## Clostridioides difficile CD630_07270, Bifunctional carbon monoxide dehydrogenase/acetyl-CoA synthase, methyltransferase subunit

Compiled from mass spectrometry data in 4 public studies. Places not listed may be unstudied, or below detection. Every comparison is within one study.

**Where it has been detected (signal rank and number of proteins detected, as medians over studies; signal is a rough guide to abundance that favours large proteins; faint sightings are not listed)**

cultured cells  no. 390 of 1600 (3 studies, 260 to 790)
cultured cells (Clostridioides difficile with Agathobacter rectalis)  no. 470 of 1700 (1 study)

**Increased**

spores of Clostridioides difficile 630 vs vegetative cells of Clostridioides difficile 630 grown in culture; spores vs vegetative cells: 7.1-fold (n=3)

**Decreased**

Clostridioides difficile 630 grown anaerobically in mGAM medium; co-culture with Agathobacter rectalis vs mono-culture: 2.2-fold (n=4)